Protein abundance in gastrocnemius muscle of control mice (1 to 230 of 1847)

Gastrocnemius muscle was taken from control mice that were not immobilized, in a study of how incretin-based anti-obesity drugs affect skeletal muscle that also examined muscle loss from immobilization. The whole muscle was lysed and its proteins measured by label-free data-independent mass spectrometry. The gastrocnemius is a calf muscle made mostly of fast, glycolytic fibres.

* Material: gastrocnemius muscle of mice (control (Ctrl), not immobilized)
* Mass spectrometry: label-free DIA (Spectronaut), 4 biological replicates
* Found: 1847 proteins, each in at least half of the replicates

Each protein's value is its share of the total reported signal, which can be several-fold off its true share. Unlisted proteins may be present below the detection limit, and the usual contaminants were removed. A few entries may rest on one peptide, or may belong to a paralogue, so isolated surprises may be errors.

Rank	Gene	Protein id	Description	Abundance (ppm)
1	Myh1	Q5SX40	Myosin-1	80000
2	Myh4	Q5SX39	Myosin-4	60000
3	Gapdh	P16858	Glyceraldehyde-3-phosphate dehydrogenase	49000
4	Ckm	P07310	Creatine kinase M-type	42000
5	Myl1	P05977	Myosin light chain 1/3, skeletal muscle isoform	22000
6	Atp2a1	Q8R429	Sarcoplasmic/endoplasmic reticulum calcium ATPase 1	21000
7	Ldha	P06151	L-lactate dehydrogenase A chain	19000
8	Aldoa	P05064	Fructose-bisphosphate aldolase A	18000
9	Tpm2	P58774	Tropomyosin beta chain	16000
10	Tpm1	P58771	Tropomyosin alpha-1 chain	13000
11	Pkm	P52480	Pyruvate kinase PKM	12000
12	Ca3	P16015	Carbonic anhydrase 3	12000
13	Eno3	P21550	Beta-enolase	12000
14	Eno1	P17182	Alpha-enolase	11000
15	Ak1	Q9R0Y5	Adenylate kinase isoenzyme 1	8300
16	Pygm	Q9WUB3	Glycogen phosphorylase, muscle form	8200
17	Pvalb	P32848	Parvalbumin alpha	8100
18	Mybpc2	Q5XKE0	Myosin-binding protein C, fast-type	7400
19	Tnnt3	Q9QZ47	Troponin T, fast skeletal muscle	7400
20	Pgam2	O70250	Phosphoglycerate mutase 2	6700
21	Tpi1	P17751	Triosephosphate isomerase	5600
22	Atp5f1a	Q03265	ATP synthase F(1) complex subunit alpha, mitochondrial	5400
23	Actn3	O88990	Alpha-actinin-3	5300
24	Slc25a4	P48962	ADP/ATP translocase 1	5100
25	Casq1	O09165	Calsequestrin-1	4600
26	Tpm3	P21107	Tropomyosin alpha-3 chain	4500
27	Slc25a5	P51881	ADP/ATP translocase 2	4400
28	Ttn	A2ASS6	Titin	4300
29	Acta1	P68134	Actin, alpha skeletal muscle	4200
30	Ckb	Q04447	Creatine kinase B-type	3300
31	Pgk1	P09411	Phosphoglycerate kinase 1	3300
32	Myl4	P09541	Myosin light chain 4	3100
33	Eef1a2	P62631	Elongation factor 1-alpha 2	3000
34	Tnni2	P13412	Troponin I, fast skeletal muscle	2800
35	Actn2	Q9JI91	Alpha-actinin-2	2600
36	Ckmt2	Q6P8J7	Creatine kinase S-type, mitochondrial	2500
37	Mdh2	P08249	Malate dehydrogenase, mitochondrial	2400
38	Obscn	A2AAJ9	Obscurin	2200
39	Myom1	Q62234	Myomesin-1	2100
40	Mdh1	P14152	Malate dehydrogenase, cytoplasmic	2100
41	Vdac1	Q60932	Non-selective voltage-gated ion channel VDAC1	2000
42	H2ac4/H2ac6/H2ac7/…	C0HKE1	Histone H2A type 1-B	1800
43	Pgm1	Q9D0F9	Phosphoglucomutase-1	1800
44	Atp5f1b	P56480	ATP synthase F(1) complex catalytic subunit beta, mitochondrial	1700
45	Srl	Q7TQ48	Sarcalumenin	1700
46	Actbl2	Q8BFZ3	Beta-actin-like protein 2	1700
47	H4c1	P62806	Histone H4	1700
48	Actb	P60710	Actin, cytoplasmic 1	1700
49	Cs	Q9CZU6	Citrate synthase, mitochondrial	1600
50	Ldb3	Q9JKS4	LIM domain-binding protein 3	1600
51	Myh7	Q91Z83	Myosin-7	1600
52	Aco2	Q99KI0	Aconitate hydratase, mitochondrial	1600
53	Tpm4	Q6IRU2	Tropomyosin alpha-4 chain	1400
54	Actn4	P57780	Alpha-actinin-4	1400
55	Anxa7	Q07076	Annexin A7	1400
56	Fabp3	P11404	Fatty acid-binding protein, heart	1400
57	Cox4i1	P19783	Cytochrome c oxidase subunit 4 isoform 1, mitochondrial	1400
58	Pdlim3	O70209	PDZ and LIM domain protein 3	1400
59	Myoz1	Q9JK37	Myozenin-1	1300
60	Nme2	Q01768	Nucleoside diphosphate kinase B	1300
61	Pfkm	P47857	ATP-dependent 6-phosphofructokinase, muscle type	1300
62	Klhdc9	Q3USL1	Kelch domain-containing protein 9	1200
63	Vim	P20152	Vimentin	1200
64	Akr1b1	P45376	Aldo-keto reductase family 1 member B1	1200
65	Park7	Q99LX0	Parkinson disease protein 7 homolog	1100
66	H2bc7/H2bc14/H2bc3/…	P10853	Histone H2B type 1-F/J/L	1100
67	Hspa2	P17156	Heat shock-related 70 kDa protein 2	1100
68	Pgp	Q8CHP8	Glycerol-3-phosphate phosphatase	1100
69	Myl6	Q60605	Myosin light polypeptide 6	1000
70	Hspa8	P63017	Heat shock cognate 71 kDa protein	1000
71	Atp5mf	P56135	ATP synthase F(0) complex subunit f, mitochondrial	1000
72	Uqcrc1	Q9CZ13	Cytochrome b-c1 complex subunit 1, mitochondrial	970
73	Got2	P05202	Aspartate aminotransferase, mitochondrial	960
74	Gpi	P06745	Glucose-6-phosphate isomerase	960
75	Pebp1	P70296	Phosphatidylethanolamine-binding protein 1	950
76	Ywhag	P61982	14-3-3 protein gamma	920
77	Gpd1	P13707	Glycerol-3-phosphate dehydrogenase [NAD(+)], cytoplasmic	910
78	Atp1a2	Q6PIE5	Sodium/potassium-transporting ATPase subunit alpha-2	860
79	Sod1	P08228	Superoxide dismutase [Cu-Zn]	840
80	Myl10	Q62082	Myosin regulatory light chain 10	830
81	Des	P31001	Desmin	830
82	Mybph	P70402	Myosin-binding protein H	830
83	Ampd1	Q3V1D3	AMP deaminase 1	820
84	Spta1	P08032	Spectrin alpha chain, erythrocytic 1	800
85	Ubb/Ubc/Rps27a/…	P0CG49	Polyubiquitin-B	780
86	Atp5po	Q9DB20	ATP synthase peripheral stalk subunit OSCP, mitochondrial	780
87	Slc25a3	Q8VEM8	Solute carrier family 25 member 3	770
88	Cfl2	P45591	Cofilin-2	770
89	C2cd6	A0A5F8MPU3	Cation channel sperm-associated targeting subunit tau	750
90	Epb41l2	O70318	Band 4.1-like protein 2	730
91	Pklr	P53657	Pyruvate kinase PKLR	730
92	H3-5/H3-3a	P02301	Histone H3.3C	710
93	Cycs	P62897	Cytochrome c, somatic	710
94	Ryr1	E9PZQ0	Ryanodine receptor 1	690
95	Pdha1	P35486	Pyruvate dehydrogenase E1 component subunit alpha, somatic form, mitochondrial	680
96	Rtn2	O70622	Reticulon-2	670
97	Klhl41	A2AUC9	Kelch-like protein 41	660
98	Eftud2	O08810	116 kDa U5 small nuclear ribonucleoprotein component	660
99	Lgals1	P16045	Galectin-1	630
100	Hdlbp	Q8VDJ3	Vigilin	630
101	Rrn3	B2RS91	RNA polymerase I-specific transcription initiation factor RRN3	630
102	Ugp2	Q91ZJ5	UTP--glucose-1-phosphate uridylyltransferase	620
103	Prdx1	P35700	Peroxiredoxin-1	610
104	Dlat	Q8BMF4	Dihydrolipoyllysine-residue acetyltransferase component of pyruvate dehydrogenase complex, mitochondrial	610
105	Hsp90ab1	P11499	Heat shock protein HSP 90-beta	590
106	Idh3a	Q9D6R2	Isocitrate dehydrogenase [NAD] subunit alpha, mitochondrial	590
107	Etfb	Q9DCW4	Electron transfer flavoprotein subunit beta	580
108	Ndrg2	Q9QYG0	Protein NDRG2	580
109	Acadl	P51174	Long-chain specific acyl-CoA dehydrogenase, mitochondrial	570
110	Myl3	P09542	Myosin light chain 3	570
111	Vdac3	Q60931	Non-selective voltage-gated ion channel VDAC3	560
112	Fhl1	P97447	Four and a half LIM domains protein 1	550
113	Myot	Q9JIF9	Myotilin	540
114	Pygb	Q8CI94	Glycogen phosphorylase, brain form	540
115	Ndufa4	Q62425	Cytochrome c oxidase subunit NDUFA4	530
116	Flnc	Q8VHX6	Filamin-C	530
117	Pdc	Q9QW08	Phosducin	520
118	Mypn	Q5DTJ9	Myopalladin	510
119	Tubb4b	P68372	Tubulin beta-4B chain	500
120	Ndufs1	Q91VD9	NADH-ubiquinone oxidoreductase 75 kDa subunit, mitochondrial	490
121	Atp5me	Q06185	ATP synthase F(0) complex subunit e, mitochondrial	480
122	Pdlim5	Q8CI51	PDZ and LIM domain protein 5	480
123	Pdlim7	Q3TJD7	PDZ and LIM domain protein 7	480
124	Pdhb	Q9D051	Pyruvate dehydrogenase E1 component subunit beta, mitochondrial	480
125	Plec	Q9QXS1	Plectin	470
126	Cyc1	Q9D0M3	Cytochrome c1, heme protein, mitochondrial	460
127	Atp5mg	Q9CPQ8	ATP synthase F(0) complex subunit g, mitochondrial	460
128	Dlst	Q9D2G2	Dihydrolipoyllysine-residue succinyltransferase component of 2-oxoglutarate dehydrogenase complex, mitochondrial	460
129	Sucla2	Q9Z2I9	Succinate--CoA ligase [ADP-forming] subunit beta, mitochondrial	460
130	Uqcrc2	Q9DB77	Cytochrome b-c1 complex subunit 2, mitochondrial	460
131	Atp5f1c	Q91VR2	ATP synthase F(1) complex subunit gamma, mitochondrial	460
132	Got1	P05201	Aspartate aminotransferase, cytoplasmic	450
133	Gstp1	P19157	Glutathione S-transferase P 1	450
134	Fkbp1a	P26883	Peptidyl-prolyl cis-trans isomerase FKBP1A	450
135	Eef2	P58252	Elongation factor 2	440
136	Adss1	P28650	Adenylosuccinate synthetase isozyme 1	430
137	Prdx5	P99029	Peroxiredoxin-5, mitochondrial	430
138	Atp5pb	Q9CQQ7	ATP synthase peripheral stalk subunit b, mitochondrial	420
139	Myoz3	Q8R4E4	Myozenin-3	420
140	Decr1	Q9CQ62	2,4-dienoyl-CoA reductase [(3E)-enoyl-CoA-producing], mitochondrial	420
141	Mb	P04247	Myoglobin	420
142	Tuba1b	P05213	Tubulin alpha-1B chain	420
143	Apobec2	Q9WV35	C->U-editing enzyme APOBEC-2	410
144	Acadvl	P50544	Very long-chain specific acyl-CoA dehydrogenase, mitochondrial	410
145	Naca	P70670	Nascent polypeptide-associated complex subunit alpha, muscle-specific form	410
146	Atp5pd	Q9DCX2	ATP synthase peripheral stalk subunit d, mitochondrial	400
147	Bin1	O08539	Myc box-dependent-interacting protein 1	400
148	Etfa	Q99LC5	Electron transfer flavoprotein subunit alpha, mitochondrial	400
149	Ogdh	Q60597	2-oxoglutarate dehydrogenase complex component E1	390
150	Capza2	P47754	F-actin-capping protein subunit alpha-2	390
151	Gstm1	P10649	Glutathione S-transferase Mu 1	390
152	Cfl1	P18760	Cofilin-1	390
153	Srsf3	P84104	Serine/arginine-rich splicing factor 3	380
154	Gyg1	Q9R062	Glycogenin-1	380
155	Mtco2	P00405	Cytochrome c oxidase subunit 2	380
156	Macrod1	Q922B1	ADP-ribose glycohydrolase MACROD1	380
157	Anxa6	P14824	Annexin A6	370
158	Tuba4a	P68368	Tubulin alpha-4A chain	370
159	Cox6c	Q9CPQ1	Cytochrome c oxidase subunit 6C	370
160	Myl2	P51667	Myosin regulatory light chain 2, ventricular/cardiac muscle isoform	360
161	Vdac2	Q60930	Non-selective voltage-gated ion channel VDAC2	350
162	Hadha	Q8BMS1	Trifunctional enzyme subunit alpha, mitochondrial	350
163	Phkg1	P07934	Phosphorylase b kinase gamma catalytic chain, skeletal muscle/heart isoform	350
164	Sdhb	Q9CQA3	Succinate dehydrogenase [ubiquinone] iron-sulfur subunit, mitochondrial	350
165	Hint1	P70349	Adenosine 5'-monophosphoramidase HINT1	330
166	Uqcrfs1	Q9CR68	Cytochrome b-c1 complex subunit Rieske, mitochondrial	330
167	Gpx1	P11352	Glutathione peroxidase 1	330
168	Mpz	P27573	Myelin protein P0	330
169	Cmya5	Q70KF4	Cardiomyopathy-associated protein 5	320
170	Hspa1b/Hspa1a	P17879	Heat shock 70 kDa protein 1B	320
171	Dbi	P31786	Acyl-CoA-binding protein	310
172	Hadhb	Q99JY0	Trifunctional enzyme subunit beta, mitochondrial	310
173	Capzb	P47757	F-actin-capping protein subunit beta	310
174	Meioc	A2AG06	Meiosis-specific coiled-coil domain-containing protein MEIOC	310
175	Acadm	P45952	Medium-chain specific acyl-CoA dehydrogenase, mitochondrial	300
176	Hspa9	P38647	Stress-70 protein, mitochondrial	300
177	Atp5f1d	Q9D3D9	ATP synthase F(1) complex subunit delta, mitochondrial	290
178	Col1a2	Q01149	Collagen alpha-2(I) chain	290
179	Hhatl	Q9D1G3	Protein-cysteine N-palmitoyltransferase HHAT-like protein	290
180	Synpo2	Q91YE8	Synaptopodin-2	290
181	Prdx3	P20108	Thioredoxin-dependent peroxide reductase, mitochondrial	290
182	Col6a1	Q04857	Collagen alpha-1(VI) chain	280
183	Cox6b1	P56391	Cytochrome c oxidase subunit 6B1	280
184	Smyd1	P97443	Histone-lysine N-methyltransferase Smyd1	280
185	Tmod4	Q9JLH8	Tropomodulin-4	280
186	Sdha	Q8K2B3	Succinate dehydrogenase [ubiquinone] flavoprotein subunit, mitochondrial	280
187	Phkb	Q7TSH2	Phosphorylase b kinase regulatory subunit beta	280
188	Acaa2	Q8BWT1	3-ketoacyl-CoA thiolase, mitochondrial	270
189	Hspd1	P63038	60 kDa heat shock protein, mitochondrial	270
190	Hspe1	Q64433	10 kDa heat shock protein, mitochondrial	260
191	Cacnb3	P54285	Voltage-dependent L-type calcium channel subunit beta-3	260
192	Ckmt1	P30275	Creatine kinase U-type, mitochondrial	260
193	Gpd2	Q64521	Glycerol-3-phosphate dehydrogenase, mitochondrial	250
194	Fh	P97807	Fumarate hydratase, mitochondrial	250
195	Nipsnap2	O55126	Protein NipSnap homolog 2	250
196	Prdx2	Q61171	Peroxiredoxin-2	240
197	Adsl	P54822	Adenylosuccinate lyase	240
198	Immt	Q8CAQ8	MICOS complex subunit Mic60	240
199	Dld	O08749	Dihydrolipoyl dehydrogenase, mitochondrial	240
200	Fabp4	P04117	Fatty acid-binding protein, adipocyte	240
201	Slc25a12	Q8BH59	Electrogenic aspartate/glutamate antiporter SLC25A12, mitochondrial	240
202	Vcp	Q01853	Transitional endoplasmic reticulum ATPase	240
203	Esd	Q9R0P3	S-formylglutathione hydrolase	240
204	Eef1a1	P10126	Elongation factor 1-alpha 1	240
205	Wdr1	O88342	WD repeat-containing protein 1	230
206	Gys1	Q9Z1E4	Glycogen [starch] synthase, muscle	230
207	Hspg2	Q05793	Basement membrane-specific heparan sulfate proteoglycan core protein	230
208	Tufm	Q8BFR5	Elongation factor Tu, mitochondrial	230
209	Sod2	P09671	Superoxide dismutase [Mn], mitochondrial	230
210	Lactb2	Q99KR3	Endoribonuclease LACTB2	230
211	Acsl1	P41216	Long-chain-fatty-acid--CoA ligase 1	230
212	Hspb1	P14602	Heat shock protein beta-1	220
213	Slc25a11	Q9CR62	Mitochondrial 2-oxoglutarate/malate carrier protein	220
214	Uqcrb	Q9D855	Cytochrome b-c1 complex subunit 7	220
215	Uqcrq	Q9CQ69	Cytochrome b-c1 complex subunit 8	220
216	Fbp2	P70695	Fructose-1,6-bisphosphatase isozyme 2	220
217	Rpl34	Q9D1R9	Large ribosomal subunit protein eL34	220
218	Suclg1	Q9WUM5	Succinate--CoA ligase [ADP/GDP-forming] subunit alpha, mitochondrial	220
219	Idh3g	P70404	Isocitrate dehydrogenase [NAD] subunit gamma 1, mitochondrial	210
220	Jph2	Q9ET78	Junctophilin-2	210
221	Stac3	Q8BZ71	SH3 and cysteine-rich domain-containing protein 3	210
222	Ndufb10	Q9DCS9	NADH dehydrogenase [ubiquinone] 1 beta subcomplex subunit 10	210
223	Col6a2	Q02788	Collagen alpha-2(VI) chain	210
224	Hadh	Q61425	Hydroxyacyl-coenzyme A dehydrogenase, mitochondrial	210
225	Hk1	P17710	Hexokinase-1	210
226	Serpina1d	Q00897	Alpha-1-antitrypsin 1-4	200
227	Serpinb6	Q60854	Serpin B6	200
228	Sar1b	Q9CQC9	Small COPII coat GTPase SAR1B	200
229	Atp5mj	P56379	ATP synthase F(0) complex subunit j, mitochondrial	200
230	Ndufa8	Q9DCJ5	NADH dehydrogenase [ubiquinone] 1 alpha subcomplex subunit 8	200

The top of the list is dominated by the contractile machinery and energy metabolism of fast-twitch fibres: the fast myosins Myosin-1 and Myosin-4, creatine kinase M-type, the fast isoforms of SERCA, troponin T and alpha-actinin-3, parvalbumin, and glycolytic enzymes such as GAPDH, lactate dehydrogenase A, aldolase A and beta-enolase. Closely related muscle isoforms, such as the myosin heavy chains, share many peptides, so amounts split between them are less certain than the overall picture. Values are each protein's share of the total measured intensity, not absolute amounts.